Plasma metabolites after 8 weeks of treadmill endurance training versus sedentary controls in young adult female F344 rats

Female Fischer 344 rats aged six months trained on a treadmill five days a week for eight weeks at about 70% of maximal oxygen uptake, with duration and intensity rising progressively. Sedentary controls of the same cohort and age were placed on a stationary treadmill on the same schedule. Plasma from both groups was profiled by hydrophilic-interaction LC-MS in positive ion mode.

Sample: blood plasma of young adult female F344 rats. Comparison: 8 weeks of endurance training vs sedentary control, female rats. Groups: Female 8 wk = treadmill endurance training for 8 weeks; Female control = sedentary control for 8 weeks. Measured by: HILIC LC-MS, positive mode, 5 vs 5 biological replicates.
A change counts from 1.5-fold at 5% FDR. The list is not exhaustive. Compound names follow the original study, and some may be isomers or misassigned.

Of 211 compounds tested, none was higher and 1 lower in “Female 8 wk” than in “Female control”.

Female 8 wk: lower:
DMGV: 1.7x, 5/5 agree

DMGV (dimethylguanidino valeric acid) is lower after training. The enzyme AGXT2 forms it from asymmetric dimethylarginine. In humans it has been linked to fatty liver and to cardiometabolic risk. In females trained for shorter periods it fell less, with a larger drop after 4 weeks than after 1 or 2, and males had much lower levels than females whether trained or not.